**NDUFB6 – NADH dehydrogenase [ubiquinone] 1 beta subcomplex subunit 6 in Homo sapiens [O95139] (entries 1 to 224 of 672)**

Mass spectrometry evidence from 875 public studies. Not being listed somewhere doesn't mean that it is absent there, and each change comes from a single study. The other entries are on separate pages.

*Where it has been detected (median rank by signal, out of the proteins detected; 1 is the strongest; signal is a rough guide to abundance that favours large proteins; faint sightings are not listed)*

- right atrial appendage: no. 230 of 3900 (1 study)
- interventricular septum: no. 340 of 5400 (1 study)
- myocardium: no. 260 of 2800 (1 study)
- HEK293T cells (Homo sapiens with Severe acute respiratory syndrome coronavirus 2): no. 420 of 5200 (1 study)
- skin tumor: no. 490 of 6500 (1 study)
- right atrium: no. 460 of 5200 (2 studies, 370 to 550)
- left ventricle: no. 490 of 5000 (5 studies, 100 to 860)
- mobilized peripheral blood CD34+ cells: no. 660 of 8300 (1 study)
- heart: no. 420 of 3100 (4 studies, 310 to 1000)
- Merkel cell carcinoma xenograft tumor (Homo sapiens with Mus musculus): no. 850 of 11000 (1 study)
- soleus muscle: no. 560 of 4700 (2 studies, 350 to 780)
- leukemic stem/progenitor cells: no. 750 of 7800 (1 study)
- left atrium: no. 620 of 5300 (1 study)
- iPSC-derived endothelial cells: no. 720 of 6700 (1 study)
- prefrontal cortex: no. 640 of 5000 (2 studies, 590 to 690)
- heart left ventricle: no. 510 of 3100 (5 studies, 380 to 1000)
- cerebral cortex: no. 680 of 5500 (5 studies, 500 to 1000)
- brainstem: no. 640 of 4000 (1 study)
- NCI-H660 cells: no. 1000 of 9500 (1 study)
- right ventricle myocardium: no. 560 of 2600 (1 study)
- left atrial appendage: no. 520 of 2200 (1 study)
- muscle-tendon tissue: no. 620 of 3000 (1 study)
- HEL cells: no. 840 of 5500 (1 study)
- OV231 cells: no. 990 of 7200 (1 study)
- differentiated neural progenitor cells: no. 920 of 5900 (1 study)
- proximal tubular epithelial cells: no. 980 of 6400 (1 study)
- NUGC-4 cells: no. 610 of 2300 (1 study)
- kidney tubulointerstitium: no. 1000 of 6800 (1 study)
- AMO-1 cells: no. 960 of 5300 (1 study)
- astrocytes (Homo sapiens with Human immunodeficiency virus 1 with Severe acute respiratory syndrome coronavirus 2): no. 1000 of 5600 (1 study)
- kidney: no. 880 of 4200 (4 studies, 640 to 1000)
- temporal cortex: no. 1000 of 5300 (1 study)
- kidney cortex: no. 950 of 4600 (2 studies, 930 to 980)
- lung microvascular endothelial cells: no. 950 of 4600 (1 study)
- Ramos cells: no. 1200 of 6600 (3 studies, 1000 to 2300)
- SEM cells: no. 1300 of 8100 (1 study)
- astrocytes (Homo sapiens with Severe acute respiratory syndrome coronavirus 2): no. 1100 of 5600 (1 study)
- iPSC-derived neurons: no. 1200 of 6900 (5 studies, 230 to 2000)
- SK-MEL-2 cells: no. 1200 of 6600 (1 study)
- LGG275 astrocytoma cells: no. 1100 of 5300 (1 study)
- skeletal muscle: no. 700 of 2300 (12 studies, middle half 450 to 810)
- valve interstitial cells: no. 1300 of 7600 (1 study)
- bile duct: no. 1000 of 4600 (1 study)
- HMC3 cells: no. 1400 of 8100 (2 studies, 830 to 1900)
- T47D cells: no. 970 of 3800 (5 studies, 720 to 1500)
- pancreatic neuroendocrine neoplasm: no. 1300 of 7000 (1 study)
- entorhinal cortex: no. 1100 of 4800 (1 study)
- skull: no. 1200 of 5100 (1 study)
- vertebra: no. 1200 of 5700 (1 study)
- cardiac organoids: no. 1200 of 5200 (2 studies, 790 to 1600)
- premotor cortex: no. 1000 of 3700 (1 study)
- EBC-1 cells: no. 1400 of 7100 (1 study)
- MKN45 cells: no. 850 of 2400 (1 study)
- pericytes (Homo sapiens with Human immunodeficiency virus 1 with Severe acute respiratory syndrome coronavirus 2): no. 1400 of 6500 (1 study)
- KM12 cells: no. 1300 of 5500 (2 studies, 1100 to 1400)
- liver metastasis: no. 1500 of 7000 (1 study)
- MCF10A cells: no. 1500 of 7200 (5 studies, 1300 to 4000)
- pericytes (Homo sapiens with Severe acute respiratory syndrome coronavirus 2): no. 1400 of 6500 (1 study)
- neurons: no. 1300 of 5800 (1 study)
- RC-K8 cells: no. 1600 of 7800 (1 study)
- astrocytes: no. 1300 of 5600 (1 study)
- occipital artery: no. 1200 of 4200 (1 study)
- iPSC-derived cardiomyocytes: no. 1400 of 6100 (6 studies, 720 to 3900)
- glioblastoma primary cells: no. 1000 of 3200 (1 study)
- CD4+ CAR-T cells: no. 1300 of 5100 (1 study)
- SK-N-BE(2)-C cells: no. 1300 of 4700 (1 study)
- skeletal muscle fibers: no. 880 of 2300 (6 studies, 410 to 1500)
- white matter: no. 1300 of 4700 (2 studies, 1200 to 1400)
- microglia: no. 1600 of 7200 (1 study)
- substantia nigra: no. 1400 of 5200 (1 study)
- SW1990 cells: no. 1600 of 7000 (1 study)
- A375R cells: no. 1400 of 5600 (1 study)
- perirhinal cortex: no. 1400 of 4900 (1 study)
- small intestine epithelium: no. 580 of 890 (1 study)
- hippocampus: no. 1300 of 4200 (3 studies, 1200 to 1400)
- CD4+ T cells: no. 1700 of 7700 (2 studies, 760 to 2700)
- CA1 region of hippocampus: no. 1400 of 5300 (1 study)
- lung endothelial cells: no. 1800 of 8500 (1 study)
- endothelial colony forming cells: no. 1800 of 8300 (1 study)
- double-positive cells: no. 1500 of 5800 (1 study)
- patient-derived tumoroids: no. 1600 of 6600 (1 study)
- kidney endothelial cells: no. 1900 of 8500 (1 study)
- QBI-293 cells: no. 1700 of 7000 (1 study)
- HPAC cells: no. 1600 of 6100 (1 study)
- anterior lens capsule: no. 1500 of 5500 (1 study)
- brain endothelial cells: no. 1900 of 8500 (1 study)
- MD55A3 cells: no. 1800 of 7700 (1 study)
- pericytes: no. 1700 of 6500 (1 study)
- hippocampal graft (Homo sapiens with Mus musculus): no. 1800 of 7600 (1 study)
- Calu-3 cells: no. 1800 of 7400 (2 studies, 1600 to 2000)
- aortic endothelial cells: no. 1900 of 8600 (1 study)
- HepaRG cells: no. 980 of 2200 (2 studies, 950 to 1000)
- LNCaP cells: no. 1600 of 6300 (5 studies, 840 to 4100)
- thoracic aorta: no. 1700 of 6800 (1 study)
- cardiac endothelial cells: no. 1900 of 8400 (1 study)
- tonsil: no. 1500 of 5000 (1 study)
- liver endothelial cells: no. 1900 of 8400 (1 study)
- primary hepatocytes: no. 1500 of 4900 (3 studies, 1100 to 1500)
- AC16 cells: no. 1700 of 6500 (2 studies, 1500 to 1900)
- HFE145 cells: no. 1000 of 2400 (1 study)
- diffuse intrinsic pontine glioma cells: no. 1200 of 3300 (1 study)
- cerebellum: no. 1300 of 3500 (4 studies, 750 to 2000)
- stratum corneum: no. 1300 of 3500 (1 study)
- colorectal adenoma: no. 1700 of 6300 (2 studies, 1400 to 2100)
- H441 cells: no. 1600 of 5500 (2 studies, 1300 to 1900)
- Hs 578T cells: no. 1700 of 5800 (1 study)
- colon goblet cells: no. 1800 of 6800 (1 study)
- liver: no. 1500 of 4900 (13 studies, middle half 1200 to 2100)
- HLE-B3 cells: no. 1500 of 4600 (1 study)
- NCI-H1975 cells: no. 2000 of 7900 (1 study)
- adrenal gland: no. 1900 of 6900 (2 studies, 1500 to 2200)
- PEO1 cells: no. 1800 of 6300 (1 study)
- HCC1937 cells: no. 1400 of 4100 (1 study)
- breast: no. 1900 of 7300 (1 study)
- LPS141 cells: no. 1900 of 6600 (1 study)
- Huh7 cells: no. 2000 of 7300 (10 studies, middle half 1800 to 2100)
- Hep3B2.1-7 cells: no. 1900 of 6600 (1 study)
- glioblastoma cells: no. 1900 of 6800 (4 studies, 1300 to 2400)
- myotubes: no. 1200 of 2500 (1 study)
- Calu-3 cells (Homo sapiens with Severe acute respiratory syndrome coronavirus 2): no. 2000 of 7400 (4 studies, 1500 to 2700)
- imBMEP-A cells: no. 1400 of 3500 (1 study)
- liver spheroids: no. 1400 of 3700 (2 studies, 1000 to 1800)
- HSC-6 cells: no. 1300 of 3200 (1 study)
- prostate tumor orthograft (Homo sapiens with Mus musculus): no. 1300 of 3000 (1 study)
- bone marrow plasma cells: no. 1500 of 3900 (1 study)
- MNT-1 cells: no. 1800 of 5800 (2 studies, 1100 to 2400)
- NCI-H2030 cells: no. 1700 of 5600 (2 studies, 1100 to 2400)
- Huh7 cells (Homo sapiens with MERS coronavirus): no. 1900 of 6900 (1 study)
- H1299 cells: no. 2000 of 7300 (3 studies, 1900 to 2100)
- cardiac fibroblasts: no. 1500 of 3900 (1 study)
- OV81.2 cells: no. 2000 of 7200 (1 study)
- medulloblastoma: no. 2000 of 7200 (1 study)
- iPSC-derived microglia: no. 1700 of 4800 (4 studies, 1200 to 3200)
- THP-1 cells (Homo sapiens with Semliki Forest virus): no. 1700 of 4900 (1 study)
- SK-BR-3 cells: no. 1600 of 4500 (2 studies, 1200 to 2100)
- peripheral blood leukocytes: no. 1600 of 4100 (1 study)
- temporal artery: no. 1600 of 4200 (1 study)
- telencephalic organoids: no. 1900 of 5900 (1 study)
- embryonic stem cells: no. 2100 of 7200 (5 studies, 1600 to 3300)
- HAP1 cells: no. 2100 of 7200 (8 studies, middle half 1700 to 3200)
- ascending colon: no. 1200 of 2300 (1 study)
- BLM cells: no. 2200 of 7700 (1 study)
- SK-MEL-239 cells: no. 1700 of 4700 (1 study)
- left ventricle myocardium: no. 1300 of 2700 (2 studies, 910 to 1700)
- blood outgrowth endothelial cells: no. 2300 of 8300 (1 study)
- A549 cells (Homo sapiens with Influenza A virus): no. 2100 of 7100 (4 studies, 1600 to 3000)
- MOLT-4 cells: no. 2000 of 6100 (1 study)
- HMy2.C1R cells: no. 2200 of 7700 (1 study)
- NB1 cells: no. 2300 of 8300 (2 studies, 1700 to 2900)
- nasal epithelium ALI culture (Homo sapiens with Severe acute respiratory syndrome coronavirus 2): no. 1700 of 4300 (1 study)
- dorsolateral prefrontal cortex: no. 1400 of 2800 (1 study)
- ChiPS4 cells: no. 1600 of 3900 (1 study)
- intestinal organoid monolayers (Homo sapiens with microbial community): no. 2000 of 6300 (1 study)
- colon: no. 1700 of 4300 (6 studies, 740 to 2400)
- MelJuSo cells: no. 1800 of 5000 (2 studies, 1300 to 2300)
- B-ALL cells: no. 1100 of 1800 (1 study)
- MCF7 cells: no. 2000 of 6400 (19 studies, middle half 1600 to 2600)
- 22Rv1 cells: no. 1800 of 5200 (7 studies, 400 to 3400)
- VCaP cells: no. 2000 of 6300 (2 studies, 1100 to 2900)
- rectal cancer: no. 1600 of 4000 (1 study)
- gastric cancer cell lines: no. 2200 of 7500 (1 study)
- prostate cancer cells: no. 2400 of 8400 (2 studies, 2300 to 2400)
- epidermal keratinocytes: no. 1500 of 3400 (2 studies, 1300 to 1700)
- induced neurons: no. 2300 of 7600 (3 studies, 470 to 2400)
- C-28/I2 cells: no. 1600 of 3800 (1 study)
- colon mucosa: no. 1700 of 4200 (3 studies, 1400 to 2900)
- skin organoid epidermis: no. 2200 of 7100 (1 study)
- OMM2.3 cells: no. 1500 of 3300 (1 study)
- esophagus: no. 1700 of 4100 (2 studies, 1400 to 1900)
- prostate cancer organoids: no. 2200 of 7100 (1 study)
- placental villi: no. 1500 of 3200 (1 study)
- 293T cells: no. 2300 of 7600 (1 study)
- HepG2 cells: no. 2200 of 6700 (17 studies, middle half 1600 to 2600)
- colon cancer cells: no. 2100 of 6100 (1 study)
- SIG-M5 cells: no. 2000 of 5800 (1 study)
- pancreatic cancer cells: no. 2000 of 5900 (2 studies, 1600 to 2500)
- adipocytes: no. 1600 of 3700 (2 studies, 1500 to 1700)
- Huh7 cells (Homo sapiens with SARS coronavirus): no. 2100 of 6500 (1 study)
- KMS-34 cells: no. 1800 of 4700 (1 study)
- nasal epithelium ALI culture: no. 1800 of 4300 (1 study)
- HFFF2 cells (Homo sapiens with Human betaherpesvirus 5): no. 2200 of 6800 (1 study)
- U-87 MG cells: no. 2400 of 7900 (2 studies, 1800 to 3000)
- Ewing sarcoma cells: no. 2300 of 7300 (1 study)
- iPSC-derived dopaminergic neurons: no. 2500 of 8800 (1 study)
- TEX cells: no. 2200 of 6800 (1 study)
- oral squamous cell carcinoma: no. 1800 of 4600 (1 study)
- 293T cells (Homo sapiens with Severe acute respiratory syndrome coronavirus 2): no. 2400 of 7600 (1 study)
- transplanted colon organoids: no. 1900 of 4700 (1 study)
- intestine: no. 1400 of 2600 (1 study)
- Huh1 cells: no. 2100 of 5900 (2 studies, 1700 to 2400)
- monocyte-derived macrophages: no. 1900 of 5000 (6 studies, 1300 to 3600)
- retinal pigment epithelium: no. 2300 of 7100 (1 study)
- LS174T cells: no. 2100 of 6000 (1 study)
- 1BR3-hTERT cells: no. 2400 of 7400 (1 study)
- HEK293 cells: no. 2300 of 7100 (29 studies, middle half 1700 to 3200)
- dermal fibroblasts: no. 2100 of 5700 (9 studies, middle half 1900 to 2300)
- olfactory bulb: no. 1600 of 3300 (1 study)
- HUVEC: no. 2400 of 7500 (4 studies, 500 to 3300)
- pelvis: no. 2100 of 5400 (1 study)
- iPSC-derived astrocytes: no. 2300 of 6800 (4 studies, 780 to 3600)
- SNU-423 cells: no. 2300 of 6600 (1 study)
- OVCAR-3 cells: no. 2600 of 8700 (2 studies, 1100 to 4100)
- cancer-associated fibroblasts: no. 2300 of 6700 (2 studies, 1900 to 2700)
- craniopharyngioma: no. 1700 of 3600 (1 study)
- trophectoderm-like cells: no. 2600 of 8600 (1 study)
- Ishikawa cells: no. 2100 of 5400 (2 studies, 1700 to 2500)
- NUGC cells: no. 1400 of 2200 (1 study)
- HT-1080 cells: no. 2600 of 8200 (3 studies, 2000 to 3300)
- jejunal enterocytes: no. 2300 of 6200 (1 study)
- A431 cells: no. 2600 of 7900 (3 studies, 2100 to 2900)
- HEL92.1.7 cells: no. 2200 of 5800 (1 study)
- nasal mucosa: no. 1900 of 4000 (1 study)
- coronary artery endothelial cells: no. 1900 of 3900 (2 studies, 1700 to 2000)
- DAOY cells: no. 2300 of 5900 (2 studies)
- SCC-25 cells: no. 1700 of 3300 (1 study)
- peripheral blood AML blasts: no. 2200 of 5500 (1 study)
- BE(2)-C cells: no. 2200 of 5400 (2 studies, 2100 to 2300)
- colorectal tumor: no. 2700 of 8000 (2 studies, 1500 to 3900)
- SUM159PT cells: no. 2400 of 6400 (2 studies, 2000 to 2800)
- blood neutrophils: no. 1600 of 3000 (2 studies, 1600 to 1700)
- type 1 skeletal muscle fibers: no. 1300 of 1900 (1 study)
- N/TERT-1 keratinocytes: no. 2500 of 6900 (1 study)
- exocrine pancreas: no. 2300 of 5800 (2 studies, 1300 to 3300)
- hepatocytes: no. 1900 of 3800 (6 studies, 1200 to 2200)